Protein abundance in wild-type Escherichia coli K-12 MG1655 cells (rows 1–315 of 947)

Whole cells of the laboratory strain Escherichia coli K-12 MG1655 were analysed by label-free data-independent (SWATH) mass spectrometry. The resulting protein list ranks what these cultured bacteria contain. The cells served as the wild-type reference for a ribosomal protein deletion strain.

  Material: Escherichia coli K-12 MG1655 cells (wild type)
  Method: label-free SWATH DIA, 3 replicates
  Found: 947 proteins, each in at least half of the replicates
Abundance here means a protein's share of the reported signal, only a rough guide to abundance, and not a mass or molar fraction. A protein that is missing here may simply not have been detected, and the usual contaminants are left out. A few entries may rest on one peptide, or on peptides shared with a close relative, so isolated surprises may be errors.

  tufA, Elongation factor Tu 1 | 85000 ppm
  tnaA, Tryptophanase | 34000 ppm
  fusA, Elongation factor G | 21000 ppm
  rplE, Large ribosomal subunit protein uL5 | 18000 ppm
  aceE, Pyruvate dehydrogenase E1 component | 17000 ppm
  rpsC, Small ribosomal subunit protein uS3 | 17000 ppm
  ompA, Outer membrane protein A | 13000 ppm
  rplD, Large ribosomal subunit protein uL4 | 12000 ppm
  rplJ, Large ribosomal subunit protein uL10 | 12000 ppm
  rplB, Large ribosomal subunit protein uL2 | 12000 ppm
  dnaK, Chaperone protein DnaK | 12000 ppm
  rplA, Large ribosomal subunit protein uL1 | 12000 ppm
  rplO, Large ribosomal subunit protein uL15 | 11000 ppm
  rpsD, Small ribosomal subunit protein uS4 | 11000 ppm
  rpsG, Small ribosomal subunit protein uS7 | 11000 ppm
  lpdA, Dihydrolipoyl dehydrogenase | 9900 ppm
  rpsR, Small ribosomal subunit protein bS18 | 9700 ppm
  atpA, ATP synthase subunit alpha | 9500 ppm
  tig, Trigger factor | 9300 ppm
  rpsP, Small ribosomal subunit protein bS16 | 9000 ppm
  rpsA, Small ribosomal subunit protein bS1 | 8700 ppm
  rplV, Large ribosomal subunit protein uL22 | 8100 ppm
  eno, Enolase | 8100 ppm
  pgk, Phosphoglycerate kinase | 8000 ppm
  pflB, Formate acetyltransferase 1 | 7900 ppm
  tsf, Elongation factor Ts | 7700 ppm
  rpsM, Small ribosomal subunit protein uS13 | 7700 ppm
  rplK, Large ribosomal subunit protein uL11 | 7400 ppm
  rpoC, DNA-directed RNA polymerase subunit beta' | 7100 ppm
  aceF, Dihydrolipoyllysine-residue acetyltransferase component of pyruvate dehydrogenase complex | 6800 ppm
  rpmD, Large ribosomal subunit protein uL30 | 6800 ppm
  rpmB, Large ribosomal subunit protein bL28 | 6700 ppm
  rplX, Large ribosomal subunit protein uL24 | 6500 ppm
  aceA, Isocitrate lyase | 6000 ppm
  mdh, Malate dehydrogenase | 5900 ppm
  rpoA, DNA-directed RNA polymerase subunit alpha | 5700 ppm
  rpoB, DNA-directed RNA polymerase subunit beta | 5700 ppm
  purA, Adenylosuccinate synthetase | 5400 ppm
  rpsE, Small ribosomal subunit protein uS5 | 5000 ppm
  groEL, Chaperonin GroEL | 5000 ppm
  rplP, Large ribosomal subunit protein uL16 | 4900 ppm
  talB, Transaldolase B | 4600 ppm
  rpsJ, Small ribosomal subunit protein uS10 | 4600 ppm
  groES, Co-chaperonin GroES | 4500 ppm
  adhE, Bifunctional aldehyde-alcohol dehydrogenase AdhE | 4400 ppm
  gnd, 6-phosphogluconate dehydrogenase, decarboxylating | 4300 ppm
  glpK, Glycerol kinase | 4300 ppm
  infB, Translation initiation factor IF-2 | 4200 ppm
  rplQ, Large ribosomal subunit protein bL17 | 4200 ppm
  fbaA, Fructose-bisphosphate aldolase class 2 | 4200 ppm
  rplL, Large ribosomal subunit protein bL12 | 4200 ppm
  rplF, Large ribosomal subunit protein uL6 | 4100 ppm
  rplS, Large ribosomal subunit protein bL19 | 4000 ppm
  rplI, Large ribosomal subunit protein bL9 | 4000 ppm
  ahpC, Alkyl hydroperoxide reductase C | 4000 ppm
  rpsK, Small ribosomal subunit protein uS11 | 4000 ppm
  rplM, Large ribosomal subunit protein uL13 | 3900 ppm
  rplT, Large ribosomal subunit protein bL20 | 3900 ppm
  atpD, ATP synthase subunit beta | 3600 ppm
  ackA, Acetate kinase | 3600 ppm
  gapA, Glyceraldehyde-3-phosphate dehydrogenase A | 3600 ppm
  rplC, Large ribosomal subunit protein uL3 | 3600 ppm
  sucC, Succinate--CoA ligase [ADP-forming] subunit beta | 3500 ppm
  sodB, Superoxide dismutase [Fe] | 3200 ppm
  hupA, DNA-binding protein HU-alpha | 3100 ppm
  pykF, Pyruvate kinase I | 3100 ppm
  aspS, Aspartate--tRNA ligase | 3000 ppm
  acnB, Aconitate hydratase B | 2900 ppm
  gpmA, 2,3-bisphosphoglycerate-dependent phosphoglycerate mutase | 2900 ppm
  rho, Transcription termination factor Rho | 2800 ppm
  prs, Ribose-phosphate pyrophosphokinase | 2800 ppm
  sucD, Succinate--CoA ligase [ADP-forming] subunit alpha | 2700 ppm
  rpsB, Small ribosomal subunit protein uS2 | 2700 ppm
  katG, Catalase-peroxidase | 2700 ppm
  aldA, Lactaldehyde dehydrogenase | 2700 ppm
  rpsI, Small ribosomal subunit protein uS9 | 2700 ppm
  pykA, Pyruvate kinase II | 2700 ppm
  clpB, Chaperone protein ClpB | 2600 ppm
  htpG, Chaperone protein HtpG | 2500 ppm
  gltA, Citrate synthase | 2500 ppm
  rpsU, Small ribosomal subunit protein bS21 | 2500 ppm
  glyS, Glycine--tRNA ligase beta subunit | 2500 ppm
  sucA, 2-oxoglutarate dehydrogenase E1 component | 2500 ppm
  pnp, Polyribonucleotide nucleotidyltransferase | 2500 ppm
  dapD, 2,3,4,5-tetrahydropyridine-2,6-dicarboxylate N-succinyltransferase | 2400 ppm
  serS, Serine--tRNA ligase | 2400 ppm
  atpG, ATP synthase gamma chain | 2400 ppm
  pta, Phosphate acetyltransferase | 2400 ppm
  pheT, Phenylalanine--tRNA ligase beta subunit | 2300 ppm
  tsx, Nucleoside-specific channel-forming protein Tsx | 2300 ppm
  lacZ, Beta-galactosidase | 2200 ppm
  fkpA, FKBP-type peptidyl-prolyl cis-trans isomerase FkpA | 2200 ppm
  pckA, Phosphoenolpyruvate carboxykinase (ATP) | 2200 ppm
  valS, Valine--tRNA ligase | 2200 ppm
  proS, Proline--tRNA ligase | 2200 ppm
  pyrG, CTP synthase | 2200 ppm
  hldD, ADP-L-glycero-D-manno-heptose-6-epimerase | 2200 ppm
  nuoC, NADH-quinone oxidoreductase subunit C/D | 2200 ppm
  cydA, Cytochrome bd-I ubiquinol oxidase subunit 1 | 2100 ppm
  glpD, Aerobic glycerol-3-phosphate dehydrogenase | 2100 ppm
  sdhA, Succinate dehydrogenase flavoprotein subunit | 2100 ppm
  asnS, Asparagine--tRNA ligase | 2100 ppm
  icd, Isocitrate dehydrogenase [NADP] | 2100 ppm
  deoB, Phosphopentomutase | 2000 ppm
  hupB, DNA-binding protein HU-beta | 2000 ppm
  aspA, Aspartate ammonia-lyase | 2000 ppm
  guaA, GMP synthase [glutamine-hydrolyzing] | 2000 ppm
  malE, Maltose/maltodextrin-binding periplasmic protein | 2000 ppm
  gadB, Glutamate decarboxylase beta | 1900 ppm
  rpsS, Small ribosomal subunit protein uS19 | 1900 ppm
  nusA, Transcription termination/antitermination protein NusA | 1900 ppm
  P32132 | 1900 ppm
  slyD, FKBP-type peptidyl-prolyl cis-trans isomerase SlyD | 1900 ppm
  sdhB, Succinate dehydrogenase iron-sulfur subunit | 1900 ppm
  pgi, Glucose-6-phosphate isomerase | 1900 ppm
  proQ, RNA chaperone ProQ | 1900 ppm
  ileS, Isoleucine--tRNA ligase | 1900 ppm
  udp, Uridine phosphorylase | 1800 ppm
  ettA, Energy-dependent translational throttle protein EttA | 1800 ppm
  rpsF, Small ribosomal subunit protein bS6 | 1800 ppm
  deoD, Purine nucleoside phosphorylase DeoD-type | 1800 ppm
  lon, Lon protease | 1800 ppm
  hslU, ATP-dependent protease ATPase subunit HslU | 1800 ppm
  ndk, Nucleoside diphosphate kinase | 1800 ppm
  mreB, Cell shape-determining protein MreB | 1800 ppm
  ftsH, ATP-dependent zinc metalloprotease FtsH | 1700 ppm
  fabI, Enoyl-[acyl-carrier-protein] reductase [NADH] FabI | 1700 ppm
  eda, KHG/KDPG aldolase | 1700 ppm
  ptsI, Phosphoenolpyruvate-protein phosphotransferase | 1700 ppm
  gyrB, DNA gyrase subunit B | 1600 ppm
  metG, Methionine--tRNA ligase | 1600 ppm
  gltX, Glutamate--tRNA ligase | 1600 ppm
  zwf, Glucose-6-phosphate 1-dehydrogenase | 1600 ppm
  hns, DNA-binding protein H-NS | 1600 ppm
  crp, DNA-binding transcriptional dual regulator CRP | 1600 ppm
  infC, Translation initiation factor IF-3 | 1600 ppm
  fabB, 3-oxoacyl-[acyl-carrier-protein] synthase 1 | 1500 ppm
  yibN, Uncharacterized protein YibN | 1500 ppm
  gyrA, DNA gyrase subunit A | 1500 ppm
  nusG, Transcription termination/antitermination protein NusG | 1500 ppm
  pepD, Cytosol non-specific dipeptidase | 1500 ppm
  deaD, ATP-dependent RNA helicase DeaD | 1500 ppm
  trxA, Thioredoxin 1 | 1500 ppm
  narG, Respiratory nitrate reductase 1 alpha chain | 1500 ppm
  tpx, Thiol peroxidase | 1500 ppm
  pepA, Cytosol aminopeptidase | 1500 ppm
  rpsH, Small ribosomal subunit protein uS8 | 1500 ppm
  aspC, Aspartate aminotransferase | 1400 ppm
  glmS, Glutamine--fructose-6-phosphate aminotransferase [isomerizing] | 1400 ppm
  gcvP, Glycine dehydrogenase (decarboxylating) | 1400 ppm
  nanA, N-acetylneuraminate lyase | 1400 ppm
  dps, DNA protection during starvation protein | 1400 ppm
  rpmE, Large ribosomal subunit protein bL31 | 1400 ppm
  tpiA, Triosephosphate isomerase | 1400 ppm
  secA, Protein translocase subunit SecA | 1300 ppm
  deoC, Deoxyribose-phosphate aldolase | 1300 ppm
  ahpF, Alkyl hydroperoxide reductase subunit F | 1300 ppm
  sodA, Superoxide dismutase [Mn] | 1300 ppm
  pheS, Phenylalanine--tRNA ligase alpha subunit | 1300 ppm
  tktA, Transketolase 1 | 1300 ppm
  atpH, ATP synthase subunit delta | 1300 ppm
  fabH, Beta-ketoacyl-[acyl-carrier-protein] synthase III | 1300 ppm
  pal, Peptidoglycan-associated lipoprotein | 1300 ppm
  glpQ, Glycerophosphodiester phosphodiesterase, periplasmic | 1300 ppm
  ppiD, Periplasmic chaperone PpiD | 1300 ppm
  rplN, Large ribosomal subunit protein uL14 | 1300 ppm
  leuS, Leucine--tRNA ligase | 1300 ppm
  efp, Elongation factor P | 1200 ppm
  sspA, Stringent starvation protein A | 1200 ppm
  rpmA, Large ribosomal subunit protein bL27 | 1200 ppm
  dacA, D-alanyl-D-alanine carboxypeptidase DacA | 1200 ppm
  hisS, Histidine--tRNA ligase | 1200 ppm
  gatY, D-tagatose-1,6-bisphosphate aldolase subunit GatY | 1200 ppm
  rpsT, Small ribosomal subunit protein bS20 | 1200 ppm
  oppA, Periplasmic oligopeptide-binding protein OppA | 1200 ppm
  yajG, Uncharacterized lipoprotein YajG | 1200 ppm
  alaS, Alanine--tRNA ligase | 1200 ppm
  glnS, Glutamine--tRNA ligase | 1200 ppm
  fklB, FKBP-type 22 kDa peptidyl-prolyl cis-trans isomerase | 1200 ppm
  adk, Adenylate kinase | 1200 ppm
  ssb, Single-stranded DNA-binding protein | 1200 ppm
  cspA, Cold shock protein CspA | 1100 ppm
  nuoF, NADH-quinone oxidoreductase subunit F | 1100 ppm
  pepN, Aminopeptidase N | 1100 ppm
  gpmI, 2,3-bisphosphoglycerate-independent phosphoglycerate mutase | 1100 ppm
  rpsN, Small ribosomal subunit protein uS14 | 1100 ppm
  rpoZ, DNA-directed RNA polymerase subunit omega | 1100 ppm
  ftsZ, Cell division protein FtsZ | 1100 ppm
  iscS, Cysteine desulfurase IscS | 1100 ppm
  treC, Trehalose-6-phosphate hydrolase | 1000 ppm
  fdoG, Formate dehydrogenase-O major subunit | 1000 ppm
  glyA, Serine hydroxymethyltransferase | 1000 ppm
  fumA, Fumarate hydratase class I, aerobic | 980 ppm
  mdoG, Glucans biosynthesis protein G | 980 ppm
  cysK, Cysteine synthase A | 980 ppm
  accA, Acetyl-coenzyme A carboxylase carboxyl transferase subunit alpha | 970 ppm
  glnA, Glutamine synthetase | 960 ppm
  arcA, Aerobic respiration control protein ArcA | 950 ppm
  dapA, 4-hydroxy-tetrahydrodipicolinate synthase | 950 ppm
  ybeZ, PhoH-like protein | 940 ppm
  rpsQ, Small ribosomal subunit protein uS17 | 940 ppm
  prlC, Oligopeptidase A | 930 ppm
  frdA, Fumarate reductase flavoprotein subunit | 920 ppm
  rplY, Large ribosomal subunit protein bL25 | 920 ppm
  metK, S-adenosylmethionine synthase | 920 ppm
  sdaB, L-serine dehydratase 2 | 920 ppm
  accC, Biotin carboxylase | 910 ppm
  ygfZ, tRNA-modifying protein YgfZ | 910 ppm
  galF, UTP--glucose-1-phosphate uridylyltransferase | 910 ppm
  lysS, Lysine--tRNA ligase | 900 ppm
  nuoG, NADH-quinone oxidoreductase subunit G | 900 ppm
  mukB, Chromosome partition protein MukB | 890 ppm
  rne, Ribonuclease E | 890 ppm
  suhB, Nus factor SuhB | 890 ppm
  ftsY, Signal recognition particle receptor FtsY | 880 ppm
  ridA, 2-iminobutanoate/2-iminopropanoate deaminase | 880 ppm
  rapA, RNA polymerase-associated protein RapA | 870 ppm
  lepA, Elongation factor 4 | 860 ppm
  yhgF, Protein YhgF | 850 ppm
  fabG, 3-oxoacyl-[acyl-carrier-protein] reductase FabG | 840 ppm
  grxD, Glutaredoxin 4 | 830 ppm
  rplR, Large ribosomal subunit protein uL18 | 830 ppm
  pepB, Peptidase B | 820 ppm
  acrA, Multidrug efflux pump subunit AcrA | 800 ppm
  infA, Translation initiation factor IF-1 | 800 ppm
  bamC, Outer membrane protein assembly factor BamC | 800 ppm
  elbB, Glyoxalase ElbB | 800 ppm
  degP, Periplasmic serine endoprotease DegP | 800 ppm
  lldD, L-lactate dehydrogenase | 790 ppm
  secB, Protein-export protein SecB | 790 ppm
  atpF, ATP synthase subunit b | 780 ppm
  rnb, Exoribonuclease 2 | 780 ppm
  ppc, Phosphoenolpyruvate carboxylase | 770 ppm
  sucB, Dihydrolipoyllysine-residue succinyltransferase component of 2-oxoglutarate dehydrogenase complex | 770 ppm
  ffh, Signal recognition particle protein | 770 ppm
  crr, PTS system glucose-specific EIIA component | 770 ppm
  secD, Protein translocase subunit SecD | 770 ppm
  kdsA, 2-dehydro-3-deoxyphosphooctonate aldolase | 770 ppm
  glyQ, Glycine--tRNA ligase alpha subunit | 760 ppm
  murA, UDP-N-acetylglucosamine 1-carboxyvinyltransferase | 760 ppm
  hflC, Modulator of FtsH protease HflC | 750 ppm
  acnA, Aconitate hydratase A | 750 ppm
  bglA, 6-phospho-beta-glucosidase BglA | 750 ppm
  clpP, ATP-dependent Clp protease proteolytic subunit | 740 ppm
  ndh, Type II NADH:quinone oxidoreductase | 730 ppm
  cspC, Cold shock-like protein CspC | 730 ppm
  miaB, tRNA-2-methylthio-N(6)-dimethylallyladenosine synthase | 730 ppm
  rpmG, Large ribosomal subunit protein bL33 | 720 ppm
  ychF, Ribosome-binding ATPase YchF | 720 ppm
  gmhA, Phosphoheptose isomerase | 720 ppm
  bfr, Bacterioferritin | 710 ppm
  bamA, Outer membrane protein assembly factor BamA | 710 ppm
  asd, Aspartate-semialdehyde dehydrogenase | 700 ppm
  ppsA, Phosphoenolpyruvate synthase | 700 ppm
  yajC, Sec translocon accessory complex subunit YajC | 690 ppm
  prfC, Peptide chain release factor RF3 | 690 ppm
  ubiE, Ubiquinone/menaquinone biosynthesis C-methyltransferase UbiE | 690 ppm
  minD, Septum site-determining protein MinD | 680 ppm
  prfB, Peptide chain release factor RF2 | 680 ppm
  hslO, 33 kDa chaperonin | 670 ppm
  clpX, ATP-dependent Clp protease ATP-binding subunit ClpX | 670 ppm
  hldE, Bifunctional protein HldE | 660 ppm
  yidC, Membrane protein insertase YidC | 660 ppm
  ddlA, D-alanine--D-alanine ligase A | 660 ppm
  srlD, Sorbitol-6-phosphate 2-dehydrogenase | 650 ppm
  cdd, Cytidine deaminase | 650 ppm
  argS, Arginine--tRNA ligase | 650 ppm
  serC, Phosphoserine aminotransferase | 640 ppm
  thrS, Threonine--tRNA ligase | 640 ppm
  gcvT, Aminomethyltransferase | 640 ppm
  guaB, Inosine-5'-monophosphate dehydrogenase | 630 ppm
  ppa, Inorganic pyrophosphatase | 630 ppm
  hemL, Glutamate-1-semialdehyde 2,1-aminomutase | 620 ppm
  manX, PTS system mannose-specific EIIAB component | 620 ppm
  greA, Transcription elongation factor GreA | 620 ppm
  der, GTPase Der | 620 ppm
  metQ, D-methionine-binding lipoprotein MetQ | 620 ppm
  ansB, L-asparaginase 2 | 610 ppm
  rfbB, dTDP-glucose 4,6-dehydratase 1 | 610 ppm
  hemB, Delta-aminolevulinic acid dehydratase | 610 ppm
  fdnG, Formate dehydrogenase, nitrate-inducible, major subunit | 610 ppm
  hflK, Modulator of FtsH protease HflK | 610 ppm
  rsgA, Small ribosomal subunit biogenesis GTPase RsgA | 610 ppm
  nrdA, Ribonucleoside-diphosphate reductase 1 subunit alpha | 610 ppm
  glk, Glucokinase | 600 ppm
  putA, Bifunctional protein PutA | 600 ppm
  glpA, Anaerobic glycerol-3-phosphate dehydrogenase subunit A | 590 ppm
  aceB, Malate synthase A | 580 ppm
  upp, Uracil phosphoribosyltransferase | 580 ppm
  glmM, Phosphoglucosamine mutase | 580 ppm
  nadE, NH(3)-dependent NAD(+) synthetase | 580 ppm
  rpsO, Small ribosomal subunit protein uS15 | 580 ppm
  fis, DNA-binding protein Fis | 580 ppm
  plsB, Glycerol-3-phosphate acyltransferase | 570 ppm
  yqhD, NADPH-dependent aldehyde reductase YqhD | 570 ppm
  malP, Maltodextrin phosphorylase | 570 ppm
  fecA, Fe(3+) dicitrate transport protein FecA | 570 ppm
  gshB, Glutathione synthetase | 570 ppm
  mpl, UDP-N-acetylmuramate--L-alanyl-gamma-D-glutamyl-meso-2,6-diaminoheptandioate ligase | 570 ppm
  wbbI, Beta-1,6-galactofuranosyltransferase WbbI | 570 ppm
  lipA, Lipoyl synthase | 560 ppm
  proA, Gamma-glutamyl phosphate reductase | 560 ppm
  kbl, 2-amino-3-ketobutyrate coenzyme A ligase | 560 ppm
  grpE, Protein GrpE | 550 ppm
  rbsB, Ribose import binding protein RbsB | 540 ppm
  apt, Adenine phosphoribosyltransferase | 540 ppm
  gatB, PTS system galactitol-specific EIIB component | 540 ppm
  fre, NAD(P)H-flavin reductase | 540 ppm
  purB, Adenylosuccinate lyase | 530 ppm
  cnoX, Chaperedoxin | 530 ppm
  accD, Acetyl-coenzyme A carboxylase carboxyl transferase subunit beta | 520 ppm
  pgm, Phosphoglucomutase | 520 ppm
  rlmN, Dual-specificity RNA methyltransferase RlmN | 520 ppm
  gatA, PTS system galactitol-specific EIIA component | 510 ppm
  lysU, Lysine--tRNA ligase, heat inducible | 510 ppm

Elongation factor Tu leads the list, followed by tryptophanase, elongation factor G and many ribosomal proteins, as expected for growing bacteria that devote much of their protein to translation. Glycolytic enzymes, the pyruvate dehydrogenase complex and the chaperones DnaK, GroEL and trigger factor are also among the most abundant.